# Homo sapiens RPL4 (Large ribosomal subunit protein uL4) [P36578] (entries 1 to 279 of 1399)

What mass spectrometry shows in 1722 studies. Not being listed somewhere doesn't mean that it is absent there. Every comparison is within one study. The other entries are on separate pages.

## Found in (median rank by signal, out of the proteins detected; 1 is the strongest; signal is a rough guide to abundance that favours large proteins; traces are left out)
HEK293A cells; #14 of 4400 (1 study)
1321N1 cells; #27 of 11000 (1 study)
hematopoietic stem cells; #21 of 3500 (1 study)
imBMEP-A cells; #25 of 3500 (1 study)
telencephalic organoids; #34 of 5900 (1 study)
LS180 cells; #47 of 11000 (1 study)
DAOY cells; #35 of 5900 (2 studies, 22 to 48)
brain endothelial cells; #42 of 8500 (1 study)
OV81.2 cells; #40 of 7200 (1 study)
SCC61 cells; #28 of 3300 (1 study)
TIG-3 cells; #41 of 6700 (1 study)
H9 embryonic stem cells; #35 of 4600 (1 study)
kidney endothelial cells; #48 of 8500 (1 study)
cholangiocytes; #46 of 7500 (1 study)
Flp-In T-REx 293 cells; #49 of 8300 (1 study)
MDA-MB-231-LM2 cells; #42 of 5600 (1 study)
MD55A3 cells; #50 of 7700 (1 study)
lung endothelial cells; #55 of 8500 (1 study)
NCI-H660 cells; #58 of 9500 (1 study)
SK-MEL-239 cells; #41 of 4700 (1 study)
OECM-1 cells; #50 of 6700 (1 study)
low-grade serous ovarian carcinoma cell lines; #46 of 5500 (1 study)
stem cell-derived cerebral organoids; #48 of 5600 (1 study)
trophectoderm-like cells; #60 of 8600 (1 study)
pluripotent stem cells; #49 of 5600 (1 study)
SK-MEL-28 cells; #57 of 7000 (2 studies, 53 to 61)
MOLT-16 cells; #40 of 3400 (1 study)
BE(2)-C cells; #51 of 5400 (2 studies, 26 to 76)
HT-29 cells; #58 of 7100 (6 studies, 49 to 280)
D283 Med cells; #68 of 9600 (1 study)
LS174T cells; #48 of 4700 (2 studies, 32 to 65)
OV231 cells; #60 of 7200 (1 study)
iPSC-derived cardiomyocyte differentiation culture; #47 of 4400 (1 study)
induced pluripotent stem cells; #60 of 7000 (20 studies, middle half 44 to 94)
MNT-1 cells; #54 of 5800 (2 studies, 33 to 76)
HT-1080 cells; #51 of 5000 (5 studies, 39 to 110)
RD cells; #64 of 7700 (2 studies, 54 to 73)
iPSC-derived astrocytes (Homo sapiens with JC polyomavirus); #63 of 7600 (1 study)
NCH82 cells; #37 of 2600 (1 study)
PEO1 cells; #58 of 6300 (1 study)
293T cells (Homo sapiens with Severe acute respiratory syndrome coronavirus 2); #64 of 7600 (1 study)
NLF cells; #44 of 3600 (1 study)
OVCAR-3 cells; #64 of 7300 (3 studies, 42 to 89)
BJ-5ta cells; #60 of 6400 (1 study)
limbal epithelial stem cells; #48 of 4100 (1 study)
MV4-11 cells; #60 of 6300 (6 studies, 26 to 110)
QBI-293 cells; #63 of 7000 (1 study)
blood outgrowth endothelial cells; #69 of 8300 (1 study)
liver sinusoidal endothelial cells; #63 of 6800 (1 study)
Flp-In 293 cells; #67 of 7700 (1 study)
SK-N-BE(2)-C cells; #53 of 4700 (1 study)
HEK293 Flp-In cells; #71 of 8400 (1 study)
HEK293T cells; #56 of 5200 (47 studies, middle half 50 to 110)
WM239A cells; #66 of 7200 (1 study)
brain organoids (Homo sapiens with Oropouche virus); #58 of 5200 (1 study)
RD cells (Homo sapiens with Enterovirus A71); #41 of 2600 (1 study)
THP-1 cells (Homo sapiens with Semliki Forest virus); #57 of 4900 (1 study)
A375R cells; #61 of 5600 (1 study)
SIG-M5 cells; #62 of 5800 (1 study)
RKO cells; #59 of 5200 (9 studies, middle half 40 to 98)
liver endothelial cells; #75 of 8400 (1 study)
SK-N-BE(2) cells; #67 of 6600 (2 studies, 65 to 69)
SK-MEL-147 cells; #74 of 8000 (1 study)
SK-N-BE(2) cells (Homo sapiens with Human alphaherpesvirus 3); #62 of 5600 (1 study)
NCI-H1650 cells; #48 of 3300 (1 study)
SK-N-SH cells (Homo sapiens with West Nile virus); #47 of 3200 (1 study)
organotypic epidermis; #68 of 6700 (1 study)
SK-N-SH cells (Homo sapiens with Japanese encephalitis virus); #47 of 3200 (1 study)
Merkel cell carcinoma xenograft tumor (Homo sapiens with Mus musculus); #86 of 11000 (1 study)
OE33 cells; #56 of 4600 (2 studies, 45 to 68)
SW480 and SW620 cells; #51 of 3700 (1 study)
SQ20B cells; #48 of 3200 (1 study)
T-ALL cells; #58 of 4800 (2 studies, 55 to 62)
A375 cells; #64 of 5600 (16 studies, middle half 57 to 82)
MelJuSo cells; #60 of 5000 (2 studies, 58 to 63)
Calu-3 cells; #74 of 7400 (2 studies, 47 to 100)
OCI cells; #46 of 2900 (1 study)
HD-MB03 cells; #57 of 4300 (2 studies, 54 to 60)
HUVEC-CS cells; #67 of 5900 (1 study)
cardiac endothelial cells; #80 of 8400 (1 study)
CCRF-CEM cells; #53 of 3600 (1 study)
293T cells; #64 of 5400 (2 studies, 62 to 67)
MEG-01 cells; #76 of 7300 (2 studies, 27 to 120)
SK-N-SH cells; #51 of 3300 (1 study)
HAP1 cells; #74 of 7000 (12 studies, middle half 39 to 110)
JSQ-3 cells; #51 of 3300 (1 study)
NBL-S cells; #56 of 3900 (1 study)
NCI-H23 cells; #66 of 5400 (2 studies, 59 to 74)
cultured cancer cells; #83 of 8300 (1 study)
SNU-423 cells; #74 of 6600 (1 study)
SW620 cells; #65 of 5000 (6 studies, 54 to 110)
OCI-AML2 cells; #66 of 5200 (2 studies, 47 to 86)
OCI-AML5 cells; #71 of 5900 (1 study)
A549-ACE2 cells (Homo sapiens with Severe acute respiratory syndrome-related coronavirus); #70 of 5700 (1 study)
aortic endothelial cells; #74 of 6100 (2 studies, 56 to 91)
bone marrow-derived mesenchymal stromal cells; #24 of 650 (1 study)
SUM159PT cells; #70 of 5600 (6 studies, 39 to 180)
A431/CCKBR cells; #56 of 3500 (1 study)
BLM cells; #84 of 7700 (1 study)
UT-7 cells; #74 of 5900 (1 study)
H4 neuroglioma cells; #57 of 3500 (1 study)
double-positive cells; #74 of 5800 (1 study)
Burkitt lymphoma tumor; #68 of 4900 (1 study)
tumor pericytes; #73 of 5600 (1 study)
SU.86.86 cells; #87 of 7900 (1 study)
T-REx-293 cells; #82 of 7100 (2 studies, 76 to 89)
gastric cancer cell lines; #86 of 7500 (1 study)
luminal progenitor cells; #76 of 5800 (1 study)
JeKo-1 cells; #74 of 5500 (1 study)
KM12 cells; #74 of 5500 (2 studies, 66 to 82)
HBEC3-KT cells; #68 of 4600 (1 study)
P12-ICHIKAWA cells; #58 of 3300 (1 study)
H460 cells; #70 of 4800 (2 studies, 54 to 85)
PSN1 cells; #95 of 8900 (1 study)
NT2-D1 cells; #70 of 4800 (1 study)
ACHN cells; #59 of 3400 (1 study)
A2780 cells; #79 of 6100 (4 studies, 68 to 210)
HaCaT cells (Homo sapiens with Human alphaherpesvirus 1); #77 of 5800 (1 study)
KG-1 cells; #79 of 6000 (1 study)
HEL92.1.7 cells; #78 of 5800 (1 study)
H4 cells; #74 of 5100 (1 study)
tumor; #82 of 6200 (1 study)
OKF6/TERT1 cells; #67 of 4100 (1 study)
Ramos cells; #70 of 4500 (5 studies, 48 to 99)
Expi293F cells; #61 of 3400 (1 study)
SH-SY5Y cells; #88 of 7100 (16 studies, middle half 61 to 160)
colon cancer cells; #82 of 6100 (1 study)
oral squamous cell carcinoma; #71 of 4600 (1 study)
metastatic pancreatic ductal adenocarcinoma tumor; #88 of 7000 (1 study)
neurons; #80 of 5800 (1 study)
activated CD4+ T cells; #62 of 3400 (1 study)
lymphoma cell lines; #100 of 9100 (1 study)
choroid plexus organoids; #84 of 6300 (1 study)
CD4+CCR6+ T cells; #75 of 5000 (1 study)
SW48 cells; #62 of 3400 (1 study)
SW480 cells; #86 of 6500 (9 studies, middle half 58 to 110)
hepatic stellate cells; #86 of 6400 (1 study)
T24 cells; #71 of 4400 (4 studies, 56 to 100)
lentoid bodies; #100 of 8700 (1 study)
U1 cells (Homo sapiens with Human immunodeficiency virus 1); #87 of 6400 (1 study)
DLD-1 cells; #68 of 3800 (9 studies, middle half 63 to 84)
EGI-1 cells; #84 of 5800 (1 study)
KM12C cells; #91 of 6800 (1 study)
glioma stem cells; #93 of 7000 (3 studies, 64 to 140)
fibroblasts; #84 of 5700 (6 studies, 60 to 380)
LNCaP cells; #78 of 5000 (8 studies, middle half 42 to 110)
iPSC-derived midbrain progenitor cells; #91 of 6700 (1 study)
HEK293T cells (Homo sapiens with Severe acute respiratory syndrome coronavirus 2); #81 of 5200 (1 study)
LNCaP AI cells; #92 of 6700 (1 study)
RPE1 cells; #61 of 3000 (6 studies, 37 to 270)
pancreatic cancer cells; #89 of 6300 (3 studies, 65 to 270)
NCI-H1975 cells; #84 of 5500 (2 studies, 74 to 93)
HEK293 cells; #83 of 5400 (53 studies, middle half 55 to 120)
KYSE-270 cells; #100 of 8300 (1 study)
Hep3B2.1-7 cells; #92 of 6600 (1 study)
HCT116 cells; #81 of 5100 (34 studies, middle half 58 to 100)
MKN cells; #54 of 2200 (1 study)
BT40 cells; #78 of 4600 (1 study)
ECRF24 cells; #66 of 3300 (1 study)
A549 cells (Homo sapiens with Simian adenovirus Y25 with Severe acute respiratory syndrome coronavirus 2); #92 of 6400 (1 study)
Ewing sarcoma xenograft tumors (Homo sapiens with Mus musculus); #86 of 5600 (1 study)
ES-2 cells; #80 of 4800 (1 study)
SKOV3-IP1 cells; #92 of 6300 (1 study)
CD34+ hematopoietic stem/progenitor cells; #97 of 7000 (1 study)
exocrine pancreas; #88 of 5800 (2 studies, 59 to 120)
MDA-MB-468 cells; #87 of 5600 (5 studies, 40 to 160)
HFF-1 cells (Homo sapiens with Human betaherpesvirus 5); #83 of 5100 (1 study)
WM-266-4 cells; #58 of 2500 (1 study)
DKFZ-BT40 cells; #88 of 5600 (1 study)
Huh7 cells; #95 of 6500 (14 studies, middle half 76 to 140)
HFFF2 cells (Homo sapiens with Human betaherpesvirus 5); #97 of 6800 (1 study)
H226 cells; #66 of 3100 (1 study)
enteroids; #94 of 6300 (1 study)
Calu-3 cells (Homo sapiens with Severe acute respiratory syndrome coronavirus 2); #100 of 7400 (4 studies, 41 to 350)
JHOC-5 cells; #99 of 6900 (2 studies, 94 to 100)
SaOS-2 cells; #100 of 7000 (1 study)
naive T cells; #88 of 5400 (1 study)
skin organoid epidermis; #100 of 7100 (1 study)
NUGC cells; #57 of 2200 (1 study)
HEK293T cells (Homo sapiens with Human immunodeficiency virus 1); #34 of 800 (1 study)
A549 cells (Homo sapiens with Severe acute respiratory syndrome coronavirus 2); #77 of 4100 (4 studies, 62 to 190)
HPDE cells; #61 of 2500 (1 study)
SD-1 cells; #92 of 5700 (1 study)
AC16 cells; #98 of 6500 (2 studies, 85 to 110)
SW1990 cells; #100 of 7000 (1 study)
fibroblasts (Homo sapiens with Human betaherpesvirus 5); #100 of 6900 (1 study)
induced regulatory T cells; #72 of 3500 (1 study)
IGROV1 cells; #88 of 5200 (1 study)
A549 cells; #96 of 6200 (33 studies, middle half 77 to 140)
MOLM-13 cells; #86 of 4800 (4 studies, 69 to 120)
fibroblasts (Homo sapiens with human cytomegalovirus); #100 of 6600 (1 study)
SK-HEP-1 cells; #75 of 3600 (1 study)
DU145 cells; #98 of 6200 (2 studies, 81 to 120)
MIA PaCa-2 cells; #89 of 5100 (13 studies, middle half 81 to 110)
bronchial epithelial cells; #76 of 3700 (3 studies, 42 to 260)
embryonic stem cells; #110 of 7100 (6 studies, 47 to 410)
OMM2.3 cells; #73 of 3300 (1 study)
U-937 cells; #89 of 4900 (7 studies, 51 to 150)
2102Ep cells; #72 of 3200 (1 study)
MCF10A cells; #75 of 3400 (11 studies, middle half 50 to 120)
PLB-985 cells; #99 of 5900 (1 study)
pancreas; #77 of 3600 (6 studies, 28 to 270)
hCMEC/D3 cells; #96 of 5500 (2 studies, 14 to 180)
HFE cells; #53 of 1700 (1 study)
A1847 cells; #86 of 4400 (1 study)
HMEC-1 cells; #75 of 3300 (1 study)
SK-BR-3 cells; #97 of 5600 (3 studies, 50 to 130)
A549-ACE2 cells; #98 of 5700 (3 studies, 73 to 160)
HSB-2 cells; #75 of 3300 (1 study)
neural progenitor cells; #99 of 5700 (5 studies, 43 to 850)
HepG2 cells; #99 of 5700 (22 studies, middle half 81 to 120)
Caco-2 cells; #88 of 4500 (7 studies, 61 to 560)
NIH:OVCAR-3 cells; #92 of 4900 (1 study)
GAMG cells; #110 of 7000 (2 studies, 79 to 140)
KG-1a cells; #100 of 6000 (1 study)
U-87 MG cells; #95 of 5200 (4 studies, 50 to 160)
Caco-2 cells (Homo sapiens with Severe acute respiratory syndrome coronavirus 2); #95 of 5100 (4 studies, 75 to 180)
HEL cells; #99 of 5500 (1 study)
A549 cells (Homo sapiens with Influenza A virus); #110 of 7100 (4 studies, 85 to 140)
H441 cells; #120 of 7600 (3 studies, 97 to 250)
KM12SM cells; #110 of 6700 (1 study)
EOL-1 cells; #100 of 5900 (1 study)
LN-18 cells; #64 of 2300 (1 study)
A549-ACE2 cells (Homo sapiens with Severe acute respiratory syndrome coronavirus 2); #100 of 5700 (3 studies, 72 to 180)
mesangial cells; #110 of 6800 (1 study)
spleen; #77 of 3200 (1 study)
Huh7 cells (Homo sapiens with Severe acute respiratory syndrome coronavirus 2); #100 of 5900 (2 studies, 83 to 120)
A549 cells (Homo sapiens with Influenza B virus); #99 of 5300 (1 study)
intermediate monocytes; #87 of 4100 (1 study)
THP-1 cells (Homo sapiens with Mycobacterium marinum); #75 of 3100 (1 study)
K562 cells; #100 of 5900 (24 studies, middle half 70 to 160)
adipose-derived stem cells; #76 of 3100 (1 study)
HMy2.C1R cells; #120 of 7700 (1 study)
pericytes; #110 of 6500 (1 study)
HLE-B3 cells; #94 of 4600 (1 study)
PEER cells; #81 of 3400 (1 study)
iPSC-derived cardiac cells; #120 of 6800 (1 study)
PL45 cells; #70 of 2500 (1 study)
OCI-AML3 cells; #93 of 4300 (3 studies, 36 to 120)
Ishikawa cells; #100 of 5400 (2 studies, 81 to 130)
H1944 cells; #73 of 2700 (1 study)
CHP-212 cells; #62 of 1900 (1 study)
HUVEC; #110 of 6000 (7 studies, 62 to 260)
C1R cells; #68 of 2200 (1 study)
CD4+ T cells; #100 of 5200 (4 studies, 65 to 130)
Jurkat cells; #100 of 5000 (20 studies, middle half 66 to 180)
mesenchymal stem cells; #100 of 4800 (4 studies, 72 to 120)
LP-1 cells; #130 of 8100 (1 study)
OPM-2 cells; #130 of 8100 (1 study)
microglia; #120 of 7200 (1 study)
AGS cells; #110 of 5300 (3 studies, 85 to 110)
Huh7 xenograft tumor (Homo sapiens with Mus musculus); #97 of 4400 (1 study)
iPS cells; #85 of 3400 (5 studies, 61 to 120)
UPMD2 cells; #83 of 3200 (1 study)
Kasumi-1 cells; #99 of 4500 (3 studies, 75 to 400)
endothelial colony forming cells; #140 of 8300 (1 study)
A549 cells (Homo sapiens with Human adenovirus C serotype 5); #110 of 5600 (1 study)
prostate cancer organoids; #120 of 7100 (1 study)
Huh7 cells (Homo sapiens with MERS coronavirus); #120 of 6900 (1 study)
iPSC-derived endothelial cells; #120 of 6700 (1 study)
SeAx cells; #88 of 3500 (1 study)
A431 cells; #120 of 6200 (4 studies, 74 to 520)
NCI-H2030 cells; #110 of 5600 (2 studies, 76 to 150)
pancreatic islets; #100 of 4700 (3 studies, 78 to 150)
triple-negative breast cancer cells; #72 of 2300 (1 study)
iPSC-derived astrocytes; #120 of 6800 (4 studies, 58 to 210)
VL-17A cells; #120 of 6100 (1 study)
ovarian tumor; #130 of 7300 (3 studies, 92 to 180)
brainstem organoids; #84 of 3000 (1 study)
Huh1 cells; #120 of 5900 (2 studies, 80 to 160)
RCC4 cells; #120 of 6300 (1 study)
SUIT-2 cells; #74 of 2300 (2 studies, 60 to 89)
SUP-T1 cells; #81 of 2700 (2 studies, 72 to 90)
hESC-derived organoids; #130 of 7200 (1 study)
SCC-25 cells; #89 of 3300 (1 study)
PC-3 and PC-3M cells; #80 of 2600 (1 study)
COR-L24 cells; #140 of 8500 (1 study)
medulloblastoma tumor; #140 of 8300 (1 study)
22Rv1 cells; #110 of 5100 (9 studies, middle half 85 to 130)